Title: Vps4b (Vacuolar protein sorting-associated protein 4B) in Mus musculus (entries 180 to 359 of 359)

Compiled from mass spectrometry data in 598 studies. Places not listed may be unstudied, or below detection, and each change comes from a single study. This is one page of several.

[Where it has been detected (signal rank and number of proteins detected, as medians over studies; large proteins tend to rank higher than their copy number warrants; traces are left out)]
* pancreatic islets | rank 1900 of 5900 (5 studies, 1100 to 3500)
* bone marrow-derived dendritic cells | rank 1300 of 2900 (2 studies, 900 to 1700)
* lung adenocarcinoma cells | rank 1800 of 5500 (1 study)
* MPC3 cells | rank 1200 of 2500 (1 study)
* glomerulus | rank 1600 of 4200 (5 studies, 1300 to 2200)
* ML-1 cells | rank 2000 of 7000 (1 study)
* aortic arch | rank 1000 of 1700 (1 study)
* primary myoblasts | rank 1900 of 6000 (1 study)
* glomerular endothelial cells | rank 1600 of 4000 (1 study)
* MII oocytes | rank 1800 of 5200 (2 studies, 1500 to 2100)
* submandibular gland | rank 1500 of 3900 (1 study)
* C2C12 myotubes | rank 1500 of 3800 (3 studies, 1300 to 1600)
* monocytic MDSCs | rank 1100 of 1900 (1 study)
* subcutaneous adipose tissue | rank 2000 of 6200 (2 studies, 1800 to 2100)
* sublingual gland | rank 1600 of 3900 (1 study)
* LSK hematopoietic stem and progenitor cells | rank 980 of 1500 (1 study)
* cerebral cortex | rank 2100 of 6800 (7 studies, 1200 to 3600)
* cortex | rank 1900 of 5400 (2 studies, 990 to 2700)
* cultured hippocampal neurons | rank 1700 of 4400 (1 study)
* embryo | rank 1900 of 5400 (2 studies, 1800 to 1900)
* mesangial cells | rank 1500 of 3500 (1 study)
* bone marrow-derived macrophages (Mus musculus with Mycobacterium avium) | rank 1200 of 2100 (1 study)
* kidney | rank 2000 of 5800 (19 studies, middle half 1600 to 2200)
* NCU10K cells | rank 1600 of 3600 (1 study)
* intestinal epithelial cells | rank 2200 of 7300 (1 study)
* Th17 cells | rank 1800 of 4600 (2 studies, 1700 to 1900)
* 3T3-L1 adipocytes | rank 1400 of 3000 (1 study)
* Pfa1 embryonic fibroblasts | rank 1200 of 1900 (1 study)
* back skin | rank 1600 of 3600 (1 study)
* calvarial osteoblasts | rank 1900 of 4800 (1 study)
* neural retina | rank 2100 of 6200 (2 studies, 2000 to 2200)
* oocytes | rank 1600 of 3600 (4 studies, 970 to 2200)
* adipose tissue | rank 2200 of 6500 (1 study)
* forepaw | rank 1600 of 3500 (1 study)
* spinal cord | rank 2000 of 5400 (2 studies, 1800 to 2200)
* skeletal muscle | rank 1600 of 3500 (10 studies, middle half 1300 to 1800)
* pancreatic cancer organoids | rank 2000 of 5100 (1 study)
* round spermatids | rank 2200 of 6100 (2 studies, 1900 to 2400)
* spermatogonia | rank 2100 of 5900 (2 studies, 1600 to 2700)
* small intestine epithelium | rank 1800 of 4200 (2 studies, 1500 to 2100)
* pre-B cells | rank 1600 of 3100 (1 study)
* lung tumor-derived cells | rank 1300 of 2000 (1 study)
* cardiac endothelial cells | rank 1300 of 2100 (1 study)
* hippocampus | rank 2100 of 5700 (20 studies, middle half 1700 to 3100)
* CLU177 cells | rank 1800 of 4100 (1 study)
* Hoxb8-FL cells | rank 1500 of 2600 (1 study)
* tibialis anterior muscle | rank 1600 of 3000 (1 study)
* cardiac outflow tract | rank 2400 of 6200 (1 study)
* hypothalamus | rank 2400 of 6300 (3 studies, 1300 to 3200)
* blood plasma | rank 1500 of 2400 (1 study)
* heart | rank 2100 of 4800 (14 studies, middle half 1600 to 2600)
* granulosa cells | rank 1700 of 3200 (1 study)
* activated T cells | rank 1500 of 2300 (1 study)
* GT1-7 cells | rank 1900 of 3700 (1 study)
* cancer-associated fibroblasts | rank 2300 of 5500 (1 study)
* full-grown oocytes | rank 1900 of 3800 (2 studies)
* peritoneal mast cells | rank 2100 of 4700 (1 study)
* lymph node fibroblastic reticular cells | rank 1600 of 2800 (1 study)
* retina | rank 2500 of 6500 (2 studies, 1800 to 3300)
* abscess interface (Mus musculus with Staphylococcus aureus) | rank 1500 of 2200 (1 study)
* muscle satellite cells | rank 1600 of 2700 (1 study)
* pulmonary artery smooth muscle cells | rank 1500 of 2200 (1 study)
* dentate gyrus | rank 2200 of 4700 (1 study)
* left atrium | rank 2400 of 5500 (1 study)
* brown adipose tissue | rank 2200 of 4700 (5 studies, 1700 to 2900)
* astrocytes | rank 2700 of 6800 (2 studies, 1600 to 3700)
* left ventricle | rank 2300 of 4900 (4 studies, 1300 to 3300)
* right atrium | rank 2400 of 5500 (1 study)
* cerebellum | rank 2700 of 6600 (5 studies, 1000 to 4600)
* bone marrow-derived dendritic cells (Mus musculus with Murine coronavirus) | rank 1700 of 2600 (1 study)
* brain endothelial cells | rank 2200 of 4300 (5 studies, 1900 to 2900)
* aortic root | rank 1700 of 2400 (1 study)
* right ventricle | rank 2400 of 5000 (2 studies, 2300 to 2500)
* brain | rank 2600 of 6000 (25 studies, middle half 1900 to 3200)
* hippocampal neurons | rank 3100 of 8000 (1 study)
* heart left ventricle | rank 2300 of 4600 (4 studies, 1500 to 3000)
* muscle stem cells | rank 2700 of 5900 (2 studies, 2200 to 3200)
* gastrocnemius muscle | rank 2400 of 4700 (2 studies, 1800 to 3000)
* neural stem cells | rank 2300 of 4000 (3 studies, 1000 to 2300)
* kidney medullary cells | rank 2400 of 4200 (1 study)
* muscle-tendon junction | rank 2100 of 3400 (1 study)
* tendon | rank 2200 of 3600 (1 study)
* nucleus pulposus | rank 2400 of 4300 (1 study)
* cortico-hippocampal neurons | rank 2300 of 3800 (1 study)
* quadriceps muscle | rank 2500 of 4200 (2 studies, 2100 to 2800)
* cortical cultures | rank 2600 of 4200 (1 study)
* prefrontal cortex | rank 3200 of 6200 (3 studies, 3100 to 3400)
* striatum | rank 3000 of 5700 (7 studies, 2100 to 3700)
* soleus muscle | rank 2800 of 4800 (3 studies, 2200 to 3000)
* muscle | rank 2400 of 3500 (1 study)
* cortical cultures (Mus musculus with Human alphaherpesvirus 1) | rank 2600 of 4100 (1 study)
* cortical neurons | rank 3300 of 6000 (5 studies, 2600 to 3600)
* sperm | rank 2900 of 4600 (2 studies, 2700 to 3200)
* cortical neurons (Mus musculus with West Nile virus) | rank 3100 of 4800 (1 study)
* midbrain | rank 3200 of 5100 (1 study)
* forebrain excitatory neurons | rank 3100 of 4700 (1 study)
* primary neurons | rank 4400 of 9200 (1 study)

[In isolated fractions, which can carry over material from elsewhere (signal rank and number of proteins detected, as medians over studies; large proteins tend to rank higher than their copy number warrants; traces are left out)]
* B16-F10 cells, extracellular vesicles | rank 180 of 1400 (2 studies, 160 to 190)
* dermal microvascular endothelial cells, extracellular vesicles | rank 310 of 3300 (1 study)
* B16-F1 cells, extracellular vesicles | rank 220 of 1500 (1 study)
* B16-F1R2 cells, extracellular vesicles | rank 230 of 1500 (1 study)
* bone marrow, cytoplasm | rank 520 of 7300 (1 study)
* RAW264.7 osteoclast-like cells, extracellular vesicles | rank 180 of 610 (1 study)
* MH-S cells, extracellular vesicles | rank 500 of 4300 (1 study)
* T-cell blasts, T-cell immunological synaptosomes | rank 470 of 3300 (1 study)
* Melan-A cells, extracellular vesicles | rank 250 of 830 (1 study)
* T-cell blasts, exosomes | rank 520 of 3100 (1 study)
* C2C12 cells, cytoplasm | rank 820 of 6900 (1 study)
* lung, nuclear extract | rank 900 of 7400 (1 study)
* cultured cancer cell lines, extracellular vesicles | rank 390 of 1400 (1 study)
* E0771 LM2 cells, plasma membrane | rank 620 of 3300 (1 study)
* kidney, nuclear extract | rank 960 of 7200 (1 study)
* bone marrow-derived macrophages, phagosomes | rank 570 of 2100 (1 study)
* liver, extracellular matrix | rank 680 of 2800 (1 study)
* liver, nuclear extract | rank 1000 of 6500 (1 study)
* embryonic stem cells, chromatin | rank 1000 of 5700 (2 studies, 590 to 1500)
* brain endothelial cells, extracellular vesicles | rank 1000 of 4900 (1 study)
* iKras PDAC cells, RNA-bound proteins (OOPS interface) | rank 750 of 2600 (1 study)
* iKras PDAC cells, OOPS organic phase | rank 790 of 2800 (1 study)
* mesothelial cells, cytosol | rank 990 of 4200 (1 study)
* bone marrow neutrophils, neutrophil extracellular traps | rank 1100 of 4600 (1 study)
* bone marrow, membranes | rank 1500 of 8500 (1 study)
* lung, extracellular vesicles | rank 1000 of 3600 (1 study)
* gastrocnemius muscle, soluble fraction | rank 1200 of 4300 (1 study)
* bone marrow neutrophils, neutrophil extracellular traps (Mus musculus with SFTS virus) | rank 1200 of 4200 (1 study)
* small intestinal epithelial cells, cytosol | rank 1300 of 4900 (1 study)
* stem cells, chromatin | rank 1400 of 4600 (1 study)
* hippocampus, cytosol | rank 2000 of 7800 (1 study)
* cerebral cortex, cytosol | rank 2200 of 8200 (1 study)
* brain microvessels, microvascular fragments | rank 2700 of 9100 (1 study)

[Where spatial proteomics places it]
* cytosol (UniProt gives late endosome membrane) | E14TG2a cells
* cytoplasm (UniProt gives late endosome membrane) | liver

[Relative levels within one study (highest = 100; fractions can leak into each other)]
* spleen 100, cerebellum 49, kidney 36, telencephalon 29, down to heart 16
* thymus 100, spleen 58, lung 38, kidney 12
* spleen 100, large intestine 94, stomach 90, lung 86, down to heart 44
* paw skin 100, sciatic nerve 92, dorsal root ganglion 83, dorsal spinal cord 44
* fractions of neural stem cells: cytosol 100, whole 64, nucleus 15
* fractions of 4T1 cells: small extracellular vesicles 100, large extracellular vesicles 20, blebbisomes 17, motile vesicles 15, down to 2800 g pellet 10

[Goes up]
* trametinib plus nintedanib (3 days) vs untreated [secreted proteins in concentrated culture supernatant of mouse 9091 pancreatic cancer cells]: 2.4× (n=3)
* trametinib plus nintedanib (7 days) vs untreated [secreted proteins in concentrated culture supernatant of mouse 9091 pancreatic cancer cells]: 2.5× (n=3)
* blastocyst vs full-grown oocyte [blastocysts from C57BL/6J female x PWK/PhJ male mice, cultured in vitro from 8-cell embryos vs full-grown oocytes of C57BL/6J female mice]: 2.2× (n=2)
* day 3 vs day 0 of reprogramming, CYLD-deficient [mouse embryonic fibroblasts and early iPSC colonies during reprogramming with Yamanaka factors]: 1.7× (n=3)
* 4 weeks high-fat diet then 4 weeks chow vs 8 weeks regular chow [epididymal visceral white adipose tissue of mice]: 2× (n=5)
* day 4 neutrophils vs day 0 progenitors, control cells [neutrophils differentiated from mouse Hoxb8 cells for 4 days vs mouse Hoxb8 cell-derived progenitors, before differentiation]: 1.6× (n=3)
* unilateral ureteral obstruction vs sham operation [kidney of adult mice]: 2.2× (n=5)
* Neisseria OMVs (50 µg/mL, 24 h) vs PBS [mouse macrophages in culture]: 1.5× (n=3)
* 4F mini-oocytes (day 21) vs in vivo fully grown oocytes [oocyte-like cells (mini-oocytes) induced in culture from mouse embryonic stem cells vs fully grown oocytes collected from ovaries of mice]: 2.2× (n=3)
* 8F mini-oocytes (day 21) vs in vivo fully grown oocytes [oocyte-like cells (mini-oocytes) induced in culture from mouse embryonic stem cells vs fully grown oocytes collected from ovaries of mice]: 1.7× (n=3)
* postnatal day 15 vs day 10 [oocytes isolated from mouse ovaries]: 1.6× (n=6)
* Pkp2 conditional knockout vs control [right ventricle of mice]: 1.4× (n=5)
* human aromatase overexpression (AROM+) vs wild type [testis of 11-month-old male mice]: 1.9× (n=3)

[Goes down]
* wild-type C. rodentium-attached cells (6 dpi) vs uninfected [EpCAM+ colonic epithelial cells sorted from distal colon of C57BL/6 mice]: 1.7× (n=3)
* CRM12 C. rodentium-attached cells (6 dpi) vs uninfected [EpCAM+ colonic epithelial cells sorted from distal colon of C57BL/6 mice]: 1.6× (n=3)
* CYLD-deficient vs wild-type, day 3 of reprogramming [mouse embryonic fibroblasts and early iPSC colonies during reprogramming with Yamanaka factors]: 1.6× (n=3)
* Kras G12D induction (doxycycline 24 h) vs uninduced [RNA-crosslinked protein interface fraction (OOPS) of mouse iKras pancreatic ductal adenocarcinoma cells]: 1.6× (n=6)
* valinomycin vs vehicle [mouse NIH-3T3 fibroblasts]: 1.7× (n=3)
* valinomycin with oleic acid vs valinomycin alone [mouse NIH-3T3 fibroblasts]: quantified only in Valinomycin (n=3)

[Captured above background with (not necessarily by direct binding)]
* CHD1 antibody pull-down vs IgG control pull-down [anti-CHD1 pull-downs of crosslinked chromatin from mouse prostate adenocarcinoma epithelial cells vs anti-IgG pull-downs of crosslinked chromatin from mouse prostate adenocarcinoma epithelial cells]: quantified only in CHD1 RIME (n=2)

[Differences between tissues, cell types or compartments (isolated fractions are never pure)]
* MoVes vs small EVs [extracellular vesicles from mouse 4T1 breast cancer cells]: 5.8× lower (n=3)
* MoVes vs large EVs [extracellular vesicles from mouse 4T1 breast cancer cells]: 1.6× lower (n=3)
* isolated brain endothelial cells vs full brain tissue [Mus musculus]: 1.8× higher (n=4)
* dorsal spinal cord vs dorsal root ganglia [Mus musculus]: 1.8× lower (n=6)
* kidney vs brain [Mus musculus]: 1.5× higher (n=2)
* liver vs kidney [Mus musculus]: 1.5× lower (n=4)
* liver vs brain [Mus musculus]: 1.5× higher (n=2)
* lung vs kidney [Mus musculus]: 2.2× higher (n=3)
* nucleus vs whole cell input [mouse neural stem cells]: 3.9× lower (n=4)
* nucleus vs cytosol [mouse neural stem cells]: 6.2× lower (n=4)
* TIS vs parental cell lysate [Mus musculus T-cell blasts]: 4.3× higher (n=3)
* exosomes vs parental cell lysate [Mus musculus T-cell blasts]: 5.4× higher (n=3)
* TIS vs parental cell lysate [Mus musculus T-cell blasts]: 4× higher (n=3)
* exosomes vs parental cell lysate [Mus musculus T-cell blasts]: 3.9× higher (n=3)
* telencephalon vs cerebellum [Mus musculus]: 1.7× lower (n=4)
* thymus vs spleen [Mus musculus]: 1.5× higher (n=3)

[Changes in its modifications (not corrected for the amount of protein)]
* S102 phosphorylation (P46467): chronic insulin vs untreated, both insulin-stimulated [mouse 3T3-L1 adipocytes differentiated in culture]: 1.5× higher (n=4)
* S102 phosphorylation (P46467): EPO vs untreated, wild-type JAK2 [mouse Ba/F3 pro-B cells expressing JAK2]: 2.4× lower (n=4)
* S102 phosphorylation (P46467): day 3 vs day 1 after plating, Erk1 R84H [mouse NIH3T3 cell clones stably expressing human Erk1]: 1.9× higher (n=3)
* S102 phosphorylation (P46467): Fgfr2 lacking exon 18 overexpression vs GFP [mouse NMuMG mammary epithelial cells stably expressing the indicated construct]: 1.5× lower (n=4)
* S108 phosphorylation (P46467): 32 °C vs 37 °C, both in 350 mOsm/l medium [quiescent primary lung fibroblasts from mice, grown to confluence in culture]: 3.3× lower (n=2)
* S385 phosphorylation (P46467): 32 °C vs 37 °C, both in 350 mOsm/l medium [quiescent primary lung fibroblasts from mice, grown to confluence in culture]: 1.5× lower (n=2)